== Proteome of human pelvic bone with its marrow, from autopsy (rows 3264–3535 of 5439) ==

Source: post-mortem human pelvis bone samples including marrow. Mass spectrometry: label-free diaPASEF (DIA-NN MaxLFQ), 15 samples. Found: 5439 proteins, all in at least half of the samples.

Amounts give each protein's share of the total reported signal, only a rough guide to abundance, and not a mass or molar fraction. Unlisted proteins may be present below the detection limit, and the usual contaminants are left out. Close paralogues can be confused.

Diacylglycerol kinase alpha (DGKA) [P23743]: 30 ppm; NADH dehydrogenase [ubiquinone] 1 alpha subcomplex subunit 5 (NDUFA5) [Q16718]: 30 ppm; Ataxin-2-like protein (ATXN2L) [Q8WWM7]: 30 ppm, detected in 14 of 15; Microtubule-associated protein 9 (MAP9) [Q49MG5]: 30 ppm, detected in 11 of 15; Transducin beta-like protein 3 (TBL3) [Q12788]: 30 ppm, detected in 14 of 15; Syntaxin-binding protein 3 (STXBP3) [O00186]: 30 ppm; Serine/threonine-protein kinase PRP4 homolog (PRP4K) [Q13523]: 30 ppm; Leukocyte-associated immunoglobulin-like receptor 1 (LAIR1) [Q6GTX8]: 30 ppm; Phosphorylase b kinase gamma catalytic chain, liver/testis isoform (PHKG2) [P15735]: 30 ppm, detected in 13 of 15; MORC family CW-type zinc finger protein 3 (MORC3) [Q14149]: 30 ppm, detected in 14 of 15; Ubiquitin-conjugating enzyme E2 H (UBE2H) [P62256]: 30 ppm; DENN domain-containing protein 3 (DENND3) [A2RUS2]: 30 ppm; Phosphoribosyltransferase domain-containing protein 1 (PRTFDC1) [Q9NRG1]: 30 ppm, detected in 11 of 15; Protein NATD1 (NATD1) [Q8N6N6]: 30 ppm, detected in 14 of 15; Macrophage-expressed gene 1 protein (MPEG1) [Q2M385]: 30 ppm; Prostatic acid phosphatase (ACP3) [P15309]: 30 ppm, detected in 12 of 15.
E3 ubiquitin-protein transferase MAEA (MAEA) [Q7L5Y9]: 30 ppm; DENN domain-containing protein 2D (DENND2D) [Q9H6A0]: 30 ppm, detected in 12 of 15; TATA box-binding protein-associated factor RNA polymerase I subunit C (TAF1C) [Q15572]: 30 ppm, detected in 10 of 15; Bis(5'-adenosyl)-triphosphatase (FHIT) [P49789]: 30 ppm, detected in 11 of 15; Haloacid dehalogenase-like hydrolase domain-containing 5 (HDHD5) [Q9BXW7]: 30 ppm; Pre-mRNA-splicing factor ATP-dependent RNA helicase DHX16 (DHX16) [O60231]: 30 ppm, detected in 14 of 15; Anamorsin (CIAPIN1) [Q6FI81]: 30 ppm; Serine hydrolase BPHL (BPHL) [Q86WA6]: 30 ppm; Rho guanine nucleotide exchange factor 18 (ARHGEF18) [Q6ZSZ5]: 30 ppm; Receptor expression-enhancing protein 5 (REEP5) [Q00765]: 30 ppm; Mucolipin-1 (MCOLN1) [Q9GZU1]: 30 ppm, detected in 14 of 15; Acyl-coenzyme A thioesterase MBLAC2 (MBLAC2) [Q68D91]: 30 ppm; Phosphatidylinositol-3,5-bisphosphate 3-phosphatase MTMR3 (MTMR3) [Q13615]: 30 ppm, detected in 14 of 15; Acyl carrier protein, mitochondrial (NDUFAB1) [O14561]: 30 ppm; Sorting nexin-9 (SNX9) [Q9Y5X1]: 30 ppm; Methionine aminopeptidase 2 (METAP2) [P50579]: 30 ppm.
5'-3' exoribonuclease 1 (XRN1) [Q8IZH2]: 30 ppm, detected in 14 of 15; Erbin (ERBIN) [Q96RT1]: 30 ppm, detected in 14 of 15; AT-rich interactive domain-containing protein 1A (ARID1A) [O14497]: 30 ppm; Bcl-2-like protein 1 (BCL2L1) [Q07817]: 30 ppm, detected in 14 of 15; Man(5)GlcNAc(2)-PP-dolichol translocation protein RFT1 (RFT1) [Q96AA3]: 30 ppm, detected in 12 of 15; Importin-4 (IPO4) [Q8TEX9]: 30 ppm; Conserved oligomeric Golgi complex subunit 1 (COG1) [Q8WTW3]: 30 ppm, detected in 14 of 15; Calcium and integrin-binding protein 1 (CIB1) [Q99828]: 30 ppm; Peptidyl-prolyl cis-trans isomerase FKBP10 (FKBP10) [Q96AY3]: 30 ppm, detected in 13 of 15; Eukaryotic translation initiation factor 4 gamma 3 (EIF4G3) [O43432]: 30 ppm, detected in 14 of 15; CCA tRNA nucleotidyltransferase 1, mitochondrial (TRNT1) [Q96Q11]: 30 ppm, detected in 14 of 15; Coiled-coil domain-containing protein 40 (CCDC40) [Q4G0X9]: 30 ppm, detected in 14 of 15; Myosin-binding protein C, slow-type (MYBPC1) [Q00872]: 30 ppm; Short transient receptor potential channel 5 (TRPC5) [Q9UL62]: 30 ppm, detected in 12 of 15; Mitoferrin-1 (SLC25A37) [Q9NYZ2]: 30 ppm, detected in 14 of 15; Transmembrane protein 33 (TMEM33) [P57088]: 30 ppm.
Large ribosomal subunit protein uL13m (MRPL13) [Q9BYD1]: 30 ppm, detected in 13 of 15; Insulin-like growth factor-binding protein complex acid labile subunit (IGFALS) [P35858]: 30 ppm; PEST proteolytic signal-containing nuclear protein (PCNP) [Q8WW12]: 30 ppm; DDB1- and CUL4-associated factor 8 (DCAF8) [Q5TAQ9]: 30 ppm; Ubiquitin-conjugating enzyme E2 R1 (CDC34) [P49427]: 30 ppm, detected in 14 of 15; Phosphomannomutase 2 (PMM2) [O15305]: 30 ppm, detected in 10 of 15; Ras-related protein Rab-3A (RAB3A) [P20336]: 30 ppm, detected in 13 of 15; FAST kinase domain-containing protein 4 (TBRG4) [Q969Z0]: 30 ppm; 5'-AMP-activated protein kinase subunit gamma-1 (PRKAG1) [P54619]: 30 ppm, detected in 14 of 15; DNA-directed RNA polymerase II subunit RPB7 (POLR2G) [P62487]: 30 ppm, detected in 14 of 15; RecQ-like DNA helicase BLM (BLM) [P54132]: 30 ppm, detected in 13 of 15; Zinc finger protein 516 (ZNF516) [Q92618]: 30 ppm, detected in 10 of 15; Sterile alpha motif domain-containing protein 1 (SAMD1) [Q6SPF0]: 30 ppm, detected in 13 of 15; Trafficking protein particle complex subunit 12 (TRAPPC12) [Q8WVT3]: 30 ppm, detected in 12 of 15; DNA primase small subunit (PRIM1) [P49642]: 30 ppm, detected in 14 of 15; Kinesin light chain 1 (KLC1) [Q07866]: 30 ppm.
EKC/KEOPS complex subunit TPRKB (TPRKB) [Q9Y3C4]: 30 ppm, detected in 11 of 15; Translation initiation factor eIF2B subunit gamma (EIF2B3) [Q9NR50]: 30 ppm, detected in 13 of 15; Beta-1-syntrophin (SNTB1) [Q13884]: 30 ppm; SAFB-like transcription modulator (SLTM) [Q9NWH9]: 30 ppm, detected in 14 of 15; TraB domain-containing protein (TRABD) [Q9H4I3]: 30 ppm; Gamma-tubulin complex component 2 (TUBGCP2) [Q9BSJ2]: 30 ppm; BLOC-1-related complex subunit 7 (BORCS7) [Q96B45]: 30 ppm, detected in 13 of 15; Histone PARylation factor 1 (HPF1) [Q9NWY4]: 30 ppm, detected in 14 of 15; Telomeric repeat-binding factor 2 (TERF2) [Q15554]: 30 ppm, detected in 14 of 15; Cyclin-dependent kinase 4 (CDK4) [P11802]: 30 ppm, detected in 13 of 15; Serine/threonine-protein kinase 24 (STK24) [Q9Y6E0]: 29 ppm; Uncharacterized protein C9orf40 (C9orf40) [Q8IXQ3]: 29 ppm, detected in 10 of 15; Transformer-2 protein homolog alpha (TRA2A) [Q13595]: 29 ppm; KxDL motif-containing protein 1 (KXD1) [Q9BQD3]: 29 ppm, detected in 10 of 15; tRNA-dihydrouridine(47) synthase [NAD(P)(+)]-like (DUS3L) [Q96G46]: 29 ppm; SAM domain-containing protein SAMSN-1 (SAMSN1) [Q9NSI8]: 29 ppm, detected in 11 of 15.
Phosphatidylinositol 4,5-bisphosphate 3-kinase catalytic subunit gamma isoform (PIK3CG) [P48736]: 29 ppm; Fibroleukin (FGL2) [Q14314]: 29 ppm, detected in 14 of 15; Coiled-coil domain-containing protein 171 (CCDC171) [Q6TFL3]: 29 ppm, detected in 8 of 15; Alpha-(1,6)-fucosyltransferase (FUT8) [Q9BYC5]: 29 ppm; Voltage-gated hydrogen channel 1 (HVCN1) [Q96D96]: 29 ppm, detected in 14 of 15; Hydroxymethylglutaryl-CoA lyase, mitochondrial (HMGCL) [P35914]: 29 ppm, detected in 13 of 15; 3-oxoacyl-[acyl-carrier-protein] reductase (CBR4) [Q8N4T8]: 29 ppm; GDP-fucose protein O-fucosyltransferase 1 (POFUT1) [Q9H488]: 29 ppm; Pre-B-cell leukemia transcription factor-interacting protein 1 (PBXIP1) [Q96AQ6]: 29 ppm; Prefoldin subunit 4 (PFDN4) [Q9NQP4]: 29 ppm; Actin-binding protein WASF2 (WASF2) [Q9Y6W5]: 29 ppm, detected in 13 of 15; Histone-lysine N-methyltransferase 2B (KMT2B) [Q9UMN6]: 29 ppm, detected in 11 of 15; Sphingomyelin phosphodiesterase 4 (SMPD4) [Q9NXE4]: 29 ppm, detected in 14 of 15; CCHC-type zinc finger nucleic acid binding protein (CNBP) [P62633]: 29 ppm, detected in 14 of 15; REST corepressor 3 (RCOR3/RCOR1) [Q9P2K3]: 29 ppm; Casein kinase I isoform delta (CSNK1D) [P48730]: 29 ppm, detected in 14 of 15.
Tyrosine-protein phosphatase non-receptor type 23 (PTPN23) [Q9H3S7]: 29 ppm; Exosome complex component RRP4 (EXOSC2) [Q13868]: 29 ppm; Astrocytic phosphoprotein PEA-15 (PEA15) [Q15121]: 29 ppm, detected in 12 of 15; 2',5'-phosphodiesterase 12 (PDE12) [Q6L8Q7]: 29 ppm; RNA-binding protein NOB1 (NOB1) [Q9ULX3]: 29 ppm, detected in 14 of 15; Neural cell adhesion molecule 1 (NCAM1) [P13591]: 29 ppm; Golgi to ER traffic protein 4 homolog (GET4) [Q7L5D6]: 29 ppm; C2 domain-containing protein 5 (C2CD5) [Q86YS7]: 29 ppm, detected in 14 of 15; Golgin subfamily A member 3 (GOLGA3) [Q08378]: 29 ppm; IQ motif and SEC7 domain-containing protein 1 (IQSEC1) [Q6DN90]: 29 ppm, detected in 14 of 15; VIP36-like protein (LMAN2L) [Q9H0V9]: 29 ppm, detected in 11 of 15; Putative E3 ubiquitin-protein ligase UBR7 (UBR7) [Q8N806]: 29 ppm, detected in 14 of 15; Probable helicase with zinc finger domain (HELZ) [P42694]: 29 ppm, detected in 11 of 15; Transcription factor MafG (MAFG) [O15525]: 29 ppm, detected in 14 of 15; Sterol-4-alpha-carboxylate 3-dehydrogenase, decarboxylating (NSDHL) [Q15738]: 29 ppm, detected in 14 of 15; DnaJ homolog subfamily C member 11 (DNAJC11) [Q9NVH1]: 29 ppm, detected in 13 of 15.
Cytospin-B (SPECC1) [Q5M775]: 29 ppm, detected in 14 of 15; Signal recognition particle subunit SRP54 (SRP54) [P61011]: 29 ppm; Protein ZNRD2 (ZNRD2) [O60232]: 29 ppm, detected in 12 of 15; Heme oxygenase 2 (HMOX2) [P30519]: 29 ppm, detected in 14 of 15; Zinc finger protein ZPR1 (ZPR1) [O75312]: 29 ppm, detected in 14 of 15; TRAF-type zinc finger domain-containing protein 1 (TRAFD1) [O14545]: 29 ppm, detected in 14 of 15; Cell surface hyaluronidase CEMIP2 (CEMIP2) [Q9UHN6]: 29 ppm, detected in 14 of 15; WD repeat-containing protein 43 (WDR43) [Q15061]: 29 ppm, detected in 14 of 15; Fragile X messenger ribonucleoprotein 1 (FMR1) [Q06787]: 29 ppm, detected in 14 of 15; WD repeat and HMG-box DNA-binding protein 1 (WDHD1) [O75717]: 29 ppm, detected in 13 of 15; THO complex subunit 6 (THOC6) [Q86W42]: 29 ppm; Neurabin-2 (PPP1R9B) [Q96SB3]: 29 ppm; Activating signal cointegrator 1 (TRIP4) [Q15650]: 29 ppm; Dipeptidyl peptidase 4 (DPP4) [P27487]: 29 ppm; CD151 antigen (CD151) [P48509]: 29 ppm; Geranylgeranyl transferase type-2 subunit alpha (RABGGTA) [Q92696]: 29 ppm.
Complement C4-B (C4B) [P0C0L5]: 29 ppm; Superkiller complex protein 2 (SKIC2) [Q15477]: 29 ppm, detected in 14 of 15; Alpha-N-acetylgalactosaminidase (NAGA) [P17050]: 29 ppm; Ras GTPase-activating protein-binding protein 2 (G3BP2) [Q9UN86]: 29 ppm; Factor VII-activating protease (HABP2) [Q14520]: 29 ppm; Guanosine-3',5'-bis(diphosphate) 3'-pyrophosphohydrolase MESH1 (HDDC3) [Q8N4P3]: 29 ppm, detected in 14 of 15; ELMO domain-containing protein 2 (ELMOD2) [Q8IZ81]: 29 ppm, detected in 14 of 15; H/ACA ribonucleoprotein complex subunit 2 (NHP2) [Q9NX24]: 29 ppm, detected in 11 of 15; Lysophospholipid acyltransferase 5 (LPCAT3) [Q6P1A2]: 29 ppm; Neuropilin-1 (NRP1) [O14786]: 29 ppm, detected in 13 of 15; GSK3B-interacting protein (GSKIP) [Q9P0R6]: 29 ppm, detected in 14 of 15; Protein PEAK3 (PEAK3) [Q6ZS72]: 29 ppm, detected in 14 of 15; V-type proton ATPase 116 kDa subunit a 2 (ATP6V0A2) [Q9Y487]: 29 ppm; Ribosomal RNA processing protein 1 homolog A (RRP1) [P56182]: 29 ppm, detected in 14 of 15; Mitochondrial import inner membrane translocase subunit Tim8 B (TIMM8B) [Q9Y5J9]: 28 ppm; Dipeptidyl peptidase 9 (DPP9) [Q86TI2]: 28 ppm.
Dedicator of cytokinesis protein 10 (DOCK10) [Q96BY6]: 28 ppm; E3 ubiquitin-protein ligase NEDD4-like (NEDD4L) [Q96PU5]: 28 ppm, detected in 9 of 15; Nuclear receptor-binding protein (NRBP1) [Q9UHY1]: 28 ppm, detected in 12 of 15; Histone deacetylase 2 (HDAC2) [Q92769]: 28 ppm, detected in 13 of 15; Myosin light chain 6B (MYL6B) [P14649]: 28 ppm, detected in 13 of 15; Serine/threonine-protein phosphatase 5 (PPP5C) [P53041]: 28 ppm; Leucine-rich repeat-containing protein 57 (LRRC57) [Q8N9N7]: 28 ppm, detected in 14 of 15; Myosin regulatory light chain 11 (MYL11) [Q96A32]: 28 ppm, detected in 11 of 15; Myosin-1 (MYH1) [P12882]: 28 ppm, detected in 10 of 15; Amyloid-beta precursor protein (APP) [P05067]: 28 ppm; Integrin alpha-L (ITGAL) [P20701]: 28 ppm; THUMP domain-containing protein 1 (THUMPD1) [Q9NXG2]: 28 ppm; Ubiquitin carboxyl-terminal hydrolase 39 (USP39) [Q53GS9]: 28 ppm; Alpha-1,3/1,6-mannosyltransferase ALG2 (ALG2) [Q9H553]: 28 ppm; NAD-dependent protein deacylase sirtuin-5, mitochondrial (SIRT5) [Q9NXA8]: 28 ppm; Ataxin-10 (ATXN10) [Q9UBB4]: 28 ppm, detected in 14 of 15.
Steroid receptor RNA activator 1 (SRA1) [Q9HD15]: 28 ppm; DNA fragmentation factor subunit alpha (DFFA) [O00273]: 28 ppm, detected in 12 of 15; Serine/threonine-protein kinase A-Raf (ARAF) [P10398]: 28 ppm, detected in 14 of 15; NADH dehydrogenase [ubiquinone] 1 alpha subcomplex assembly factor 3 (NDUFAF3) [Q9BU61]: 28 ppm, detected in 12 of 15; Ribonucleoprotein PTB-binding 1 (RAVER1) [Q8IY67]: 28 ppm; TGF-beta receptor type-2 (TGFBR2) [P37173]: 28 ppm; Ras and Rab interactor 3 (RIN3) [Q8TB24]: 28 ppm, detected in 14 of 15; BAG family molecular chaperone regulator 2 (BAG2) [O95816]: 28 ppm; RAC-beta serine/threonine-protein kinase (AKT2) [P31751]: 28 ppm, detected in 14 of 15; EARP and GARP complex-interacting protein 1 (EIPR1) [Q53HC9]: 28 ppm; Nibrin (NBN) [O60934]: 28 ppm, detected in 14 of 15; Transmembrane protein 126A (TMEM126A) [Q9H061]: 28 ppm; Charged multivesicular body protein 7 (CHMP7) [Q8WUX9]: 28 ppm; ADP-ribosylation factor GTPase-activating protein 2 (ARFGAP2) [Q8N6H7]: 28 ppm, detected in 14 of 15; FUN14 domain-containing protein 2 (FUNDC2) [Q9BWH2]: 28 ppm, detected in 14 of 15; Calsequestrin-1 (CASQ1) [P31415]: 28 ppm, detected in 13 of 15.
N-terminal EF-hand calcium-binding protein 1 (NECAB1) [Q8N987]: 28 ppm, detected in 11 of 15; Ubiquitin-ribosomal protein eS31 fusion protein (RPS27A) [P62979]: 28 ppm; UDP-N-acetylhexosamine pyrophosphorylase-like protein 1 (UAP1L1) [Q3KQV9]: 28 ppm, detected in 12 of 15; Activity-dependent neuroprotector homeobox protein (ADNP) [Q9H2P0]: 28 ppm, detected in 13 of 15; Parafibromin (CDC73) [Q6P1J9]: 28 ppm; AP-1 complex subunit gamma-like 2 (AP1G2) [O75843]: 28 ppm; Choline/ethanolaminephosphotransferase 1 (CEPT1) [Q9Y6K0]: 28 ppm, detected in 9 of 15; Gamma-tubulin complex component 4 (TUBGCP4) [Q9UGJ1]: 28 ppm, detected in 12 of 15; SCY1-like protein 2 (SCYL2) [Q6P3W7]: 28 ppm; Embigin (EMB) [Q6PCB8]: 28 ppm; Protein transport protein Sec24B (SEC24B) [O95487]: 28 ppm, detected in 14 of 15; RNA-binding protein 12B (RBM12B) [Q8IXT5]: 28 ppm; A-kinase anchor protein 8-like (AKAP8L) [Q9ULX6]: 28 ppm, detected in 14 of 15; Thioredoxin domain-containing protein 9 (TXNDC9) [O14530]: 28 ppm; Mitochondrial import inner membrane translocase subunit Tim8 A (TIMM8A) [O60220]: 28 ppm, detected in 13 of 15; E3 ubiquitin-protein ligase TRIM4 (TRIM4) [Q9C037]: 28 ppm, detected in 14 of 15.
4'-phosphopantetheine phosphatase (PANK4) [Q9NVE7]: 28 ppm; Activating signal cointegrator 1 complex subunit 3 (ASCC3) [Q8N3C0]: 28 ppm, detected in 14 of 15; Protein deacetylase HDAC6 (HDAC6) [Q9UBN7]: 28 ppm; Myeloid cell surface antigen CD33 (CD33) [P20138]: 28 ppm; Integrin alpha-X (ITGAX) [P20702]: 28 ppm, detected in 12 of 15; TBC1 domain family member 22A (TBC1D22A) [Q8WUA7]: 28 ppm, detected in 11 of 15; Lipopolysaccharide-binding protein (LBP) [P18428]: 28 ppm, detected in 14 of 15; Peptidyl-prolyl cis-trans isomerase E (PPIE) [Q9UNP9]: 28 ppm; Protein mono-ADP-ribosyltransferase PARP14 (PARP14) [Q460N5]: 28 ppm, detected in 14 of 15; RNA polymerase-associated protein LEO1 (LEO1) [Q8WVC0]: 27 ppm, detected in 13 of 15; Cytosolic 5'-nucleotidase 3A (NT5C3A) [Q9H0P0]: 27 ppm; Chromodomain-helicase-DNA-binding protein 1-like (CHD1L) [Q86WJ1]: 27 ppm; Caldesmon (CALD1) [Q05682]: 27 ppm, detected in 12 of 15; Plasminogen receptor (KT) (PLGRKT) [Q9HBL7]: 27 ppm, detected in 12 of 15; Endoplasmic reticulum-Golgi intermediate compartment protein 2 (ERGIC2) [Q96RQ1]: 27 ppm; U6 snRNA-associated Sm-like protein LSm2 (LSM2) [Q9Y333]: 27 ppm, detected in 10 of 15.
ATP synthase mitochondrial F1 complex assembly factor 1 (ATPAF1) [Q5TC12]: 27 ppm; Leucine--tRNA ligase, mitochondrial (LARS2) [Q15031]: 27 ppm; DNA dC->dU-editing enzyme APOBEC-3B (APOBEC3B) [Q9UH17]: 27 ppm, detected in 14 of 15; Nucleoporin Nup37 (NUP37) [Q8NFH4]: 27 ppm, detected in 14 of 15; N-terminal kinase-like protein (SCYL1) [Q96KG9]: 27 ppm, detected in 14 of 15; Protein argonaute-3 (AGO3/AGO4/AGO2/…) [Q9H9G7]: 27 ppm, detected in 9 of 15; Phosphoserine aminotransferase (PSAT1) [Q9Y617]: 27 ppm, detected in 14 of 15; GH3 domain-containing protein (GHDC) [Q8N2G8]: 27 ppm, detected in 14 of 15; WD repeat-containing protein 55 (WDR55) [Q9H6Y2]: 27 ppm; Cysteine and glycine-rich protein 1 (CSRP1) [P21291]: 27 ppm; E3 ubiquitin-protein ligase UBR5 (UBR5) [O95071]: 27 ppm; Cysteine-rich secretory protein 3 (CRISP3) [P54108]: 27 ppm; Zinc finger ZZ-type and EF-hand domain-containing protein 1 (ZZEF1) [O43149]: 27 ppm, detected in 14 of 15; TRAF3-interacting JNK-activating modulator (TRAF3IP3) [Q9Y228]: 27 ppm, detected in 14 of 15; Unconventional myosin-Vb (MYO5B) [Q9ULV0]: 27 ppm, detected in 12 of 15; Rho guanine nucleotide exchange factor 7 (ARHGEF7) [Q14155]: 27 ppm.
Anoctamin-6 (ANO6) [Q4KMQ2]: 27 ppm, detected in 13 of 15; Pogo transposable element with ZNF domain (POGZ) [Q7Z3K3]: 27 ppm, detected in 14 of 15; Vacuolar protein sorting-associated protein 52 homolog (VPS52) [Q8N1B4]: 27 ppm; Wings apart-like protein homolog (WAPL) [Q7Z5K2]: 27 ppm; Probable U3 small nucleolar RNA-associated protein 11 (UTP11) [Q9Y3A2]: 27 ppm, detected in 14 of 15; Protein phosphatase 1G (PPM1G) [O15355]: 27 ppm; Calcium-independent phospholipase A2-gamma (PNPLA8) [Q9NP80]: 27 ppm, detected in 10 of 15; Patatin-like phospholipase domain-containing protein 6 (PNPLA6) [Q8IY17]: 27 ppm, detected in 13 of 15; Uncharacterized protein KIAA2013 (KIAA2013) [Q8IYS2]: 27 ppm; ADP-ribosylation factor-like protein 3 (ARL3) [P36405]: 27 ppm, detected in 11 of 15; Protein OS-9 (OS9) [Q13438]: 27 ppm; Isopentenyl-diphosphate Delta-isomerase 1 (IDI1) [Q13907]: 27 ppm, detected in 9 of 15; Heat shock protein beta-6 (HSPB6) [O14558]: 27 ppm; Ribosomal RNA-processing protein 8 (RRP8) [O43159]: 27 ppm, detected in 13 of 15; STAM-binding protein (STAMBP) [O95630]: 27 ppm, detected in 14 of 15; Serine/threonine-protein kinase mTOR (MTOR) [P42345]: 27 ppm.
Large ribosomal subunit protein uL14m (MRPL14) [Q6P1L8]: 27 ppm, detected in 13 of 15; Large ribosomal subunit protein bL9m (MRPL9) [Q9BYD2]: 27 ppm, detected in 14 of 15; Target of Myb1 membrane trafficking protein (TOM1) [O60784]: 27 ppm; THO complex subunit 5 (THOC5) [Q13769]: 27 ppm, detected in 14 of 15; PAX3- and PAX7-binding protein 1 (PAXBP1) [Q9Y5B6]: 27 ppm, detected in 9 of 15; Bifunctional 3'-phosphoadenosine 5'-phosphosulfate synthase 1 (PAPSS1) [O43252]: 27 ppm, detected in 12 of 15; Serine/threonine-protein kinase PAK 1 (PAK1) [Q13153]: 27 ppm, detected in 14 of 15; Soluble calcium-activated nucleotidase 1 (CANT1) [Q8WVQ1]: 27 ppm, detected in 13 of 15; WD repeat-containing protein 7 (WDR7) [Q9Y4E6]: 27 ppm; V-type proton ATPase subunit d 2 (ATP6V0D2) [Q8N8Y2]: 27 ppm, detected in 11 of 15; Translation initiation factor eIF2B subunit delta (EIF2B4) [Q9UI10]: 27 ppm, detected in 13 of 15; Ribonuclease H2 subunit B (RNASEH2B) [Q5TBB1]: 27 ppm; Ubiquitin-conjugating enzyme E2 T (UBE2T) [Q9NPD8]: 27 ppm, detected in 12 of 15; DNA repair protein XRCC4 (XRCC4) [Q13426]: 27 ppm, detected in 10 of 15; Serum paraoxonase/arylesterase 1 (PON1) [P27169]: 27 ppm, detected in 14 of 15; Activating signal cointegrator 1 complex subunit 2 (ASCC2) [Q9H1I8]: 27 ppm, detected in 11 of 15.
Armadillo repeat-containing protein 1 (ARMC1) [Q9NVT9]: 27 ppm, detected in 13 of 15; Syntaxin-5 (STX5) [Q13190]: 27 ppm; Ceramide synthase 2 (CERS2) [Q96G23]: 27 ppm, detected in 14 of 15; Nuclear body protein SP140-like protein (SP140L) [Q9H930]: 27 ppm, detected in 9 of 15; Mitochondrial glutamate carrier 2 (SLC25A18/SLC25A22) [Q9H1K4]: 27 ppm, detected in 14 of 15; DnaJ homolog subfamily C member 2 (DNAJC2) [Q99543]: 27 ppm, detected in 14 of 15; Protein transport protein Sec24D (SEC24D) [O94855]: 27 ppm; Outer mitochondrial transmembrane helix translocase (ATAD1) [Q8NBU5]: 27 ppm, detected in 13 of 15; [Pyruvate dehydrogenase (acetyl-transferring)] kinase isozyme 1, mitochondrial (PDK1) [Q15118]: 26 ppm; Serine palmitoyltransferase 2 (SPTLC2) [O15270]: 26 ppm; Metalloproteinase inhibitor 1 (TIMP1) [P01033]: 26 ppm, detected in 12 of 15; Latent-transforming growth factor beta-binding protein 1 (LTBP1) [Q14766]: 26 ppm; Nuclear distribution protein nudE-like 1 (NDEL1/NDE1) [Q9GZM8]: 26 ppm; Uncharacterized protein CXorf38 (CXorf38) [Q8TB03]: 26 ppm, detected in 13 of 15; Renin receptor (ATP6AP2) [O75787]: 26 ppm; YLP motif-containing protein 1 (YLPM1) [P49750]: 26 ppm, detected in 14 of 15.